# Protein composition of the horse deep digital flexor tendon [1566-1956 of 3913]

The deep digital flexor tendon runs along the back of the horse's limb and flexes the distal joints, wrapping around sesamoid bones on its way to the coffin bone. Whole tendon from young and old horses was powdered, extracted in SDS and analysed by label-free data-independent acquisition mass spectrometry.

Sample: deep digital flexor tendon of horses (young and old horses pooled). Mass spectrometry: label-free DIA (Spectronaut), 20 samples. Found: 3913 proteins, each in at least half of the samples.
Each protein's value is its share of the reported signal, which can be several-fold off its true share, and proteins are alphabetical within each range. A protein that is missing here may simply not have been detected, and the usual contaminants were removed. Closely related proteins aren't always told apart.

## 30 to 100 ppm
  A0A9L0SX36 (Uncharacterized protein)
  AARSD1 (Alanyl-tRNA synthetase domain containing 1)
  ACLY (ATP-citrate synthase)
  ACO1 (Cytoplasmic aconitate hydratase)
  ACOT6 (Acyl-CoA thioesterase 6)
  ACP2 (Lysosomal acid phosphatase)
  ACSF2 (Medium-chain acyl-CoA ligase ACSF2, mitochondrial)
  AGA (Aspartylglucosaminidase)
  AGK (Acylglycerol kinase, mitochondrial)
  AHCYL1 (Adenosylhomocysteinase like 1)
  ALAD (Delta-aminolevulinic acid dehydratase)
  ARFIP1 (ADP ribosylation factor interacting protein 1)
  ATP2B1 (Calcium-transporting ATPase)
  ATP6V0D1 (ATPase H+ transporting V0 subunit d1)
  AXL (receptor protein-tyrosine kinase)
  BASP1 (Brain abundant membrane attached signal protein 1)
  C8A (Complement C8 alpha chain)
  CACYBP (Calcyclin-binding protein)
  CADM1 (Cell adhesion molecule 1)
  CAMK2D (Calcium/calmodulin-dependent protein kinase type II subunit delta)
  CCL16 (C-C motif chemokine)
  CCS (Superoxide dismutase copper chaperone)
  CD36 (Platelet glycoprotein 4)
  CD68 (CD68 molecule)
  CFAP20 (Cilia- and flagella-associated protein 20)
  CHMP2A (Charged multivesicular body protein 2a)
  CLEC3A (C-type lectin domain family 3 member A)
  CLIC2 (Chloride intracellular channel 2)
  CMAS (N-acylneuraminate cytidylyltransferase)
  COL16A1 (Collagen type XVI alpha 1 chain)
  COPS2 (COP9 signalosome complex subunit 2)
  COPS4 (COP9 signalosome complex subunit 4)
  CRABP2 (Cellular retinoic acid-binding protein 2)
  CSDE1 (Cold shock domain containing E1)
  CSK (Tyrosine-protein kinase)
  CTSS (Cathepsin S)
  CUTA (CutA divalent cation tolerance homolog)
  DAP (Death associated protein)
  DDAH1 (dimethylargininase)
  DENR (Density-regulated protein)
  DHX15 (RNA helicase)
  DNAJB4 (DnaJ heat shock protein family (Hsp40) member B4)
  DNAJC8 (DnaJ heat shock protein family (Hsp40) member C8)
  DSP (Desmoplakin)
  DYNC1LI1 (Dynein light intermediate chain)
  ECHDC2 (Enoyl-CoA hydratase domain containing 2)
  EDF1 (Endothelial differentiation related factor 1)
  EEF1E1 (Eukaryotic translation elongation factor 1 epsilon 1)
  EIF3M (Eukaryotic translation initiation factor 3 subunit M)
  EMILIN2 (Elastin microfibril interfacer 2)
  ENO3 (Beta-enolase)
  EPB41 (Protein 4.1)
  EPDR1 (Mammalian ependymin-related protein 1)
  EPHB2 (receptor protein-tyrosine kinase)
  EPRS1 (Glutamyl-prolyl-tRNA synthetase 1)
  ERAP1 (Endoplasmic reticulum aminopeptidase 1)
  EXOC3 (Exocyst complex component 3)
  F6Z4A7 (Ig-like domain-containing protein)
  FAM162A (Protein FAM162A)
  FBLN7 (Fibulin 7)
  FECH (Ferrochelatase)
  FHL3 (Four and a half LIM domains 3)
  FKBP5 (peptidylprolyl isomerase)
  GFUS (GDP-L-fucose synthase)
  GNA11 (Guanine nucleotide-binding protein subunit alpha-11)
  GNA13 (G protein subunit alpha 13)
  GPM6A (Neuronal membrane glycoprotein M6-a)
  HABP2 (Hyaluronan binding protein 2)
  HEBP2 (Heme binding protein 2)
  HIP1 (Huntingtin interacting protein 1)
  HNRNPA0 (Heterogeneous nuclear ribonucleoprotein A0)
  HNRNPH2 (Heteroous nuclear ribonucleoprotein H2)
  HNRNPL (Heteroous nuclear ribonucleoprotein L)
  HSD17B11 (Estradiol 17-beta-dehydrogenase 11)
  HYOU1 (Hypoxia up-regulated protein 1)
  IARS1 (isoleucine--tRNA ligase)
  ICAM1 (Intercellular adhesion molecule 1)
  IGFALS (Insulin like growth factor binding protein acid labile subunit)
  IPO7 (Importin 7)
  ITM2B (Integral membrane protein 2)
  ITPA (Inosine triphosphate pyrophosphatase)
  KHDRBS1 (KH RNA binding domain containing, signal transduction associated 1)
  KRT89 (IF rod domain-containing protein)
  LCN2 (Lipocalin 2)
  LETM1 (Mitochondrial proton/calcium exchanger protein)
  LOC100051778 (Large ribosomal subunit protein eL21)
  LOC100053583 (Prealbumin-like fold domain-containing protein)
  LOC100054260 (Sodium/nucleoside cotransporter)
  LOC100060997 (NIPSNAP domain-containing protein)
  LOC111770931 (Acid ceramidase)
  LONP1 (Lon protease homolog, mitochondrial)
  LPAR1 (Lysophosphatidic acid receptor 1)
  LRRC17 (Leucine rich repeat containing 17)
  LZIC (Leucine zipper and CTNNBIP1 domain containing)
  MAOB (Amine oxidase)
  MAP1B (Microtubule associated protein 1B)
  MAP2K1 (Dual specificity mitogen-activated protein kinase kinase 1)
  MELTF (Melanotransferrin)
  MICOS13 (MICOS complex subunit MIC13)
  MLEC (Malectin)
  MMP14 (Matrix metallopeptidase 14)
  MOB2 (MOB kinase activator 2)
  MRC2 (Mannose receptor C type 2)
  MYO1B (Myosin IB)
  NAXD (ATP-dependent (S)-NAD(P)H-hydrate dehydratase)
  NCALD (Neurocalcin-delta)
  NDRG2 (Protein NDRG2)
  NDUFA4 (Cytochrome c oxidase subunit NDUFA4)
  NDUFAB1 (Acyl carrier protein)
  NDUFB9 (NADH dehydrogenase [ubiquinone] 1 beta subcomplex subunit 9)
  NDUFS4 (NADH dehydrogenase [ubiquinone] iron-sulfur protein 4, mitochondrial)
  NENF (Neudesin neurotrophic factor)
  NNT (proton-translocating NAD(P)(+) transhydrogenase)
  NPLOC4 (NPL4 homolog, ubiquitin recognition factor)
  NUCB1 (Nucleobindin-1)
  NUDT21 (Cleavage and polyadenylation specificity factor subunit 5)
  OCIAD1 (OCIA domain-containing protein 1)
  OSBP (Oxysterol binding protein)
  OXSR1 (Serine/threonine-protein kinase OSR1)
  PABPC4 (Polyadenylate-binding protein)
  PAIP1 (Poly(A) binding protein interacting protein 1)
  PAWR (Pro-apoptotic WT1 regulator)
  PDE6D (Retinal rod rhodopsin-sensitive cGMP 3',5'-cyclic phosphodiesterase subunit delta)
  PDIA5 (protein disulfide-isomerase)
  PDPR (Pyruvate dehydrogenase phosphatase regulatory subunit)
  PFDN4 (Prefoldin subunit 4)
  PGAM5 (Serine/threonine-protein phosphatase PGAM5, mitochondrial)
  PGM2L1 (Phosphoglucomutase 2 like 1)
  PGP (Glycerol-3-phosphate phosphatase)
  PLBD1 (Phospholipase B-like)
  PMPCA (Alpha-MPP)
  PPM1A (Protein phosphatase 1A)
  PPM1B (protein-serine/threonine phosphatase)
  PPM1F (Protein phosphatase, Mg2+/Mn2+ dependent 1F)
  PPP1R2 (Protein phosphatase inhibitor 2)
  PPP2R2A (Serine/threonine-protein phosphatase 2A 55 kDa regulatory subunit B)
  PRAF2 (PRA1 family protein)
  PRKAG1 (5'-AMP-activated protein kinase subunit gamma-1)
  PROC (Vitamin K-dependent protein C)
  PRPS2 (Ribose-phosphate pyrophosphokinase 2)
  PRXL2A (Peroxiredoxin-like 2A)
  PSIP1 (PC4 and SFRS1-interacting protein)
  PSMB4 (Proteasome subunit beta)
  PSMB8 (Proteasome subunit beta)
  PSMC4 (26S proteasome regulatory subunit 6B)
  PSMD11 (26S proteasome non-ATPase regulatory subunit 11)
  PTGR2 (Prostaglandin reductase 2)
  PTPRA (Receptor-type tyrosine-protein phosphatase alpha)
  RAI14 (Retinoic acid induced 14)
  REXO2 (RNA exonuclease 2)
  RNASEK (Chromosome 17 open reading frame 49)
  RPA1 (Replication protein A subunit)
  RPA3 (Replication protein A3)
  RPL15 (Ribosomal protein L15)
  RPL32 (60S ribosomal protein L32)
  RPL8 (Large ribosomal subunit protein uL2)
  RRAGB (Ras-related GTP-binding protein)
  SAE1 (SUMO1 activating enzyme subunit 1)
  SARS1 (serine--tRNA ligase)
  SDCBP (Syndecan binding protein)
  SEPHS1 (Selenide, water dikinase 1)
  SEPTIN5 (Septin-5)
  SERPINB8 (Serpin family B member 8)
  SETD7 (Histone-lysine N-methyltransferase SETD7)
  SF3A3 (Splicing factor 3a subunit 3)
  SFXN1 (Sidoreflexin)
  SGTA (Small glutamine rich tetratricopeptide repeat co-chaperone alpha)
  SH3GL2 (SH3 domain containing GRB2 like 2, endophilin A1)
  SLC1A5 (Amino acid transporter)
  SLC25A11 (Mitochondrial 2-oxoglutarate/malate carrier protein)
  SLC2A1 (Solute carrier family 2 member 1)
  SLC44A1 (Choline transporter-like protein)
  SLC44A2 (Choline transporter-like protein)
  SMARCC2 (SWI/SNF related, matrix associated, actin dependent regulator of chromatin subfamily c member 2)
  SMC1A (Structural maintenance of chromosomes protein)
  SNRPA (U1 small nuclear ribonucleoprotein A)
  SNX12 (Sorting nexin 12)
  SNX4 (Sorting nexin 4)
  SORD (Sorbitol dehydrogenase)
  SPRYD4 (SPRY domain containing 4)
  SRM (Spermidine synthase)
  SSC5D (Scavenger receptor cysteine rich family member with 5 domains)
  STEAP3 (STEAP3 metalloreductase)
  STK38L (Serine/threonine kinase 38 like)
  SUN1 (Sad1 and UNC84 domain containing 1)
  SYNPO (Synaptopodin)
  THOP1 (Thimet oligopeptidase)
  THSD4 (Thrombospondin type 1 domain containing 4)
  TIAL1 (TIA1 cytotoxic granule associated RNA binding protein like 1)
  TLN2 (Talin 2)
  TM9SF3 (Transmembrane 9 superfamily member)
  TMA7 (Translation machinery-associated protein 7)
  TMED2 (Transmembrane p24 trafficking protein 2)
  TMOD1 (Tropomodulin 1)
  TNPO1 (Transportin 1)
  TOMM70 (Translocase of outer mitochondrial membrane 70)
  TPMT (Thiopurine S-methyltransferase)
  TRA2B (Transformer 2 beta homolog)
  TRIM47 (Tripartite motif containing 47)
  TSPAN9 (Tetraspanin 9)
  TUBB3 (Tubulin beta chain)
  UAP1 (UDP-N-acetylglucosamine pyrophosphorylase 1)
  UBA2 (SUMO-activating enzyme subunit 2)
  UBE2E2 (Ubiquitin conjugating enzyme E2 E2)
  UNC45A (Unc-45 myosin chaperone A)
  VASP (Vasodilator stimulated phosphoprotein)
  VTA1 (Vesicle trafficking 1)
  WASF2 (Wiskott-Aldrich syndrome protein family member)
  XRCC5 (X-ray repair cross complementing 5)
  YES1 (Tyrosine-protein kinase)

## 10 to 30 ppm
  ADAM10 (Disintegrin and metalloproteinase domain-containing protein 10)
  ADSS2 (Adenylosuccinate synthetase isozyme 2)
  AFG3L2 (AFG3 like matrix AAA peptidase subunit 2)
  AK4 (Adenylate kinase 4, mitochondrial)
  ALDH1L2 (10-formyltetrahydrofolate dehydrogenase)
  ALDH4A1 (Multifunctional fusion protein)
  ALOX5AP (Arachidonate 5-lipoxygenase-activating protein)
  AMDHD2 (N-acetylglucosamine-6-phosphate deacetylase)
  ANGPTL5 (Angiopoietin like 5)
  ANKFY1 (Ankyrin repeat and FYVE domain containing 1)
  AP1G1 (AP-1 complex subunit gamma)
  APEH (Acylamino-acid-releasing enzyme)
  ATG3 (Ubiquitin-like-conjugating enzyme ATG3)
  ATP5F1E (ATP synthase F1 subunit epsilon)
  BCL2L13 (BCL2 like 13)
  CCDC22 (Coiled-coil domain-containing protein 22)
  CCT2 (T-complex protein 1 subunit beta)
  CD2AP (CD2 associated protein)
  CDK5RAP3 (CDK5 regulatory subunit associated protein 3)
  CDKN2C (Cyclin dependent kinase inhibitor 2C)
  CHMP1A (Charged multivesicular body protein 1a)
  CLINT1 (Clathrin interactor 1)
  CLPP (ATP-dependent Clp protease proteolytic subunit)
  CNP (2',3'-cyclic-nucleotide 3'-phosphodiesterase)
  COL6A5 (Collagen type VI alpha 5 chain)
  COMMD5 (COMM domain-containing protein 5)
  COPZ2 (Coatomer subunit zeta)
  CPN2 (Carboxypeptidase N subunit 2)
  CPOX (coproporphyrinogen oxidase)
  CPQ (Carboxypeptidase Q)
  CPSF7 (Cleavage and polyadenylation specific factor 7)
  CREB1 (cAMP responsive element binding protein 1)
  CSE1L (Exportin-2)
  CSF1R (receptor protein-tyrosine kinase)
  CYCS (Cytochrome c)
  DCPS (m7GpppX diphosphatase)
  DENND10 (DENN domain containing 10)
  DLG1 (Discs large MAGUK scaffold protein 1)
  DNM1 (dynamin GTPase)
  EED (Protein Hikeshi)
  EIF2A (Eukaryotic translation initiation factor 2A)
  EIF2S1 (Eukaryotic translation initiation factor 2 subunit 1)
  EIF4G1 (Eukaryotic translation initiation factor 4 gamma 1)
  ELOB (Elongin B)
  ENPEP (Aminopeptidase)
  EPB42 (Erythrocyte membrane protein band 4.2)
  F10 (Coagulation factor X)
  FAM3C (Protein FAM3C)
  FGF2 (Fibroblast growth factor)
  FKBP10 (peptidylprolyl isomerase)
  FLII (FLII actin remodeling protein)
  FMNL3 (Formin like 3)
  GALK1 (Galactokinase 1)
  GCLC (Glutamate--cysteine ligase)
  GFER (Sulfhydryl oxidase)
  GGCX (Vitamin K-dependent gamma-carboxylase)
  GLYR1 (Cytokine-like nuclear factor N-PAC)
  GMFG (Glia maturation factor)
  GMPS (GMP synthase (glutamine-hydrolyzing))
  GNB4 (G protein subunit beta 4)
  GPS1 (G protein pathway suppressor 1)
  GUSB (Beta-glucuronidase)
  HDAC1 (Histone deacetylase 1)
  HIBCH (3-hydroxyisobutyryl-CoA hydrolase)
  IDH2 (Isocitrate dehydrogenase)
  IGHE (Immunoglobulin heavy constant epsilon)
  IVD (Isovaleryl-CoA dehydrogenase, mitochondrial)
  JUP (Junction plakoglobin)
  LANCL2 (LanC like glutathione S-transferase 2)
  LARS1 (leucine--tRNA ligase)
  LMBRD1 (Lysosomal cobalamin transport escort protein LMBD1)
  LOC100070509 (NADP-dependent oxidoreductase domain-containing protein)
  LOC100630020 (Uncharacterized protein)
  LOC102148009 (Sulfotransferase)
  LOC111767815 (Cytochrome b-c1 complex subunit 8)
  LOC111772842 (Enoyl reductase (ER) domain-containing protein)
  LRPAP1 (LDL receptor related protein associated protein 1)
  LSM2 (U6 snRNA-associated Sm-like protein LSm2)
  LTF (Lactotransferrin)
  LUC7L2 (LUC7 like 2, pre-mRNA splicing factor)
  LYPLA1 (Acyl-protein thioesterase 1)
  M6PR (Mannose-6-phosphate receptor, cation dependent)
  MACROH2A1 (MacroH2A.1 histone)
  MAGOH (Mago homolog, exon junction complex subunit)
  MAP1S (Microtubule associated protein 1S)
  MAPK1 (Mitogen-activated protein kinase)
  MINDY1 (Ubiquitin carboxyl-terminal hydrolase)
  MINPP1 (Multiple inositol polyphosphate phosphatase 1)
  MMP2 (72 kDa type IV collagenase)
  MOB4 (MOB-like protein phocein)
  MOGS (Mannosyl-oligosaccharide glucosidase)
  MRPS36 (Mitochondrial ribosomal protein S36)
  MT-ATP8 (ATP synthase F(0) complex subunit 8)
  MTX2 (Metaxin 2)
  MXRA7 (Matrix remodeling associated 7)
  MXRA8 (Matrix remodeling-associated protein 8)
  NAE1 (NEDD8-activating enzyme E1 regulatory subunit)
  NCKAP1 (Nck-associated protein 1)
  NDUFA10 (NADH dehydrogenase [ubiquinone] 1 alpha subcomplex subunit 10, mitochondrial)
  NDUFS7 (NADH dehydrogenase [ubiquinone] iron-sulfur protein 7, mitochondrial)
  NFIC (Nuclear factor 1)
  NHP2 (Ribonucloprotein)
  NME4 (Nucleoside diphosphate kinase)
  NMRAL1 (NmrA-like family domain-containing protein 1)
  NUCB2 (Nucleobindin 2)
  NUDT16 (U8 snoRNA-decapping enzyme)
  NUDT2 (Bis(5'-nucleosyl)-tetraphosphatase [asymmetrical])
  NUDT3 (diphosphoinositol-polyphosphate diphosphatase)
  NUDT4 (diphosphoinositol-polyphosphate diphosphatase)
  PARVB (Parvin beta)
  PBDC1 (Polysaccharide biosynthesis domain containing 1)
  PCDH1 (Protocadherin 1)
  PCYT1B (choline-phosphate cytidylyltransferase)
  PDXDC1 (Pyridoxal dependent decarboxylase domain containing 1)
  PFAS (phosphoribosylformylglycinamidine synthase)
  PGK2 (Phosphoglycerate kinase 2)
  PICALM (Phosphatidylinositol binding clathrin assembly protein)
  PIN1 (Peptidyl-prolyl cis-trans isomerase)
  PLBD2 (Phospholipase B-like)
  PLEKHF1 (Pleckstrin homology and FYVE domain containing 1)
  PLPBP (Pyridoxal phosphate homeostasis protein)
  PMM2 (Phosphomannomutase)
  POGLUT1 (Protein O-glucosyltransferase 1)
  PPME1 (Protein phosphatase methylesterase 1)
  PPP1CC (Serine/threonine-protein phosphatase)
  PRKACB (cAMP-dependent protein kinase catalytic subunit beta)
  PSMB7 (Proteasome subunit beta)
  PSMD9 (26S proteasome non-ATPase regulatory subunit 9)
  PTBP3 (Polypyrimidine tract binding protein 3)
  PTRHD1 (peptidyl-tRNA hydrolase)
  PYCARD (PYD and CARD domain containing)
  QARS1 (glutamine--tRNA ligase)
  QNG1 (Queuosine 5'-phosphate N-glycosylase/hydrolase)
  QPCT (Glutaminyl-peptide cyclotransferase)
  RAB1A (Ras-related protein Rab-1A)
  RAB31 (RAB31, member RAS onco family)
  RAB8B (Ras-related protein Rab-8B)
  RBBP9 (RB binding protein 9, serine hydrolase)
  RBMS3 (RNA binding motif single stranded interacting protein 3)
  RBPMS (RNA binding protein, mRNA processing factor)
  RELA (RELA proto-onco, NF-kB subunit)
  RHOB (Ras homolog family member B)
  RNF114 (RING-type E3 ubiquitin transferase)
  RO60 (Ro60, Y RNA binding protein)
  RPL10 (Large ribosomal subunit protein uL16)
  RPS6KA3 (Ribosomal protein S6 kinase)
  RRAGC (Ras-related GTP-binding protein)
  SBSPON (Somatomedin B and thrombospondin type 1 domain containing)
  SCFD1 (Sec1 family domain containing 1)
  SCPEP1 (Carboxypeptidase)
  SCRN1 (Secernin 1)
  SEC23IP (SEC23 interacting protein)
  SEPTIN6 (Septin)
  SGCE (Epsilon-sarcoglycan)
  SHMT1 (Serine hydroxymethyltransferase)
  SIRPA (Ig-like domain-containing protein)
  SMAD2 (Mothers against decapentaplegic homolog)
  SNX17 (Sorting nexin-17)
  SNX27 (Sorting nexin 27)
  SORBS3 (Sorbin and SH3 domain containing 3)
  SRSF10 (Serine and arginine rich splicing factor 10)
  SRSF5 (Serine and arginine rich splicing factor 5)
  SRSF9 (Serine and arginine rich splicing factor 9)
  SSBP3 (Single stranded DNA binding protein 3)
  STAB1 (Stabilin 1)
  SUSD5 (Sushi domain containing 5)
  TIA1 (TIA1 cytotoxic granule associated RNA binding protein)
  TIMM9 (Mitochondrial import inner membrane translocase subunit)
  TOMM40 (Mitochondrial import receptor subunit TOM40 homolog)
  TOP2B (DNA topoisomerase 2)
  TPPP (Tubulin polymerization promoting protein)
  TXNL1 (Thioredoxin like 1)
  UBA6 (E1 ubiquitin-activating enzyme)
  UBTF (Upstream binding transcription factor)
  UBXN1 (UBX domain protein 1)
  UPF1 (UPF1 RNA helicase and ATPase)
  VARS1 (Valine--tRNA ligase)
  VKORC1L1 (vitamin-K-epoxide reductase (warfarin-sensitive))
  VNN1 (Pantetheinase)
  VPS26B (VPS26 retromer complex component B)
  YBX3 (Y-box binding protein 3)